Serinc1 Serine incorporator 1 in Rattus norvegicus

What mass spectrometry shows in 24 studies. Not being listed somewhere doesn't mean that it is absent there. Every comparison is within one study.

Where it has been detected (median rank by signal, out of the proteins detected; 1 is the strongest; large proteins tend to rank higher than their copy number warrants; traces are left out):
  cultured neuronal cells [no. 1400 of 6300 (1 study)]
  spinal cord [no. 1700 of 3900 (2 studies, 1500 to 1900)]
  cortical neurons [no. 2000 of 4700 (1 study)]
  hippocampus [no. 3100 of 8000 (3 studies, 2400 to 3200)]
  bone marrow mesenchymal stromal cells [no. 3200 of 7300 (1 study)]
  lateral septum [no. 2400 of 3800 (1 study)]
  neocortex [no. 2300 of 3300 (1 study)]
  atrial cardiomyocytes [no. 2600 of 4400 (1 study)]
  kidney tubules [no. 3100 of 5900 (1 study)]
  oligodendrocyte precursor cells [no. 2400 of 3400 (1 study)]
  NR8383 cells [no. 3300 of 6000 (1 study)]
  neurointermediate lobe of pituitary [no. 3900 of 7300 (2 studies, 3900 to 4000)]
  frontal cortex [no. 4000 of 6700 (1 study)]
  primitive heart tube [no. 4700 of 7100 (1 study)]
  INS-1E cells [no. 5600 of 10000 (1 study)]

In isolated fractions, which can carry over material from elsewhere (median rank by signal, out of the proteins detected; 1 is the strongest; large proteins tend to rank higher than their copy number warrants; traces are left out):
  brain, synaptic vesicles [no. 380 of 2300 (2 studies, 310 to 460)]

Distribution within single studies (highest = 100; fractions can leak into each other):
  fractions of INS-1E cells: nucleus 100, membranes 71, whole 46, cytoplasm 24

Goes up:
  angiotumoroid (tumor cells plus microvascular fragments) vs microvascular fragment spheroid — angiotumoroids of primary rat breast tumor cells co-cultured with adipose-derived microvascular fragments in low-attachment culture vs spheroids of rat adipose-derived microvascular fragments grown in low-attachment culture — 1.8x (n=4)
  7-day myotubes vs undifferentiated myoblasts — membrane-enriched fraction of rat L6 myoblast cell line differentiated into myotubes — 1.3x (n=3)

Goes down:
  thapsigargin 200 nM (16 h) vs untreated — rat INS-1E insulinoma cells — 2x (n=2)
  thapsigargin 200 nM (24 h) vs untreated — rat INS-1E insulinoma cells — 1.9x (n=2)

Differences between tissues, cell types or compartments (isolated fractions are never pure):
  synaptic vesicle fraction vs synaptosome fraction — Rattus norvegicus brain — 8.8x higher (n=3)
  cytoplasm vs total lysate — Rattus norvegicus INS-1E cells — 2.6x lower (n=3)
  nucleus vs total lysate — Rattus norvegicus INS-1E cells — 2.1x higher (n=3)